== dab2, DAB adaptor protein 2, Danio rerio ==

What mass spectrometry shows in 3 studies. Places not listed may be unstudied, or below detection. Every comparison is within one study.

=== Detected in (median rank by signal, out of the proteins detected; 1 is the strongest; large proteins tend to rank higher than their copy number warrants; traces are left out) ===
  endothelial cells: #430 of 2000 (1 study)
  gut: #330 of 480 (1 study)
  larval trunk: #2800 of 5700 (1 study)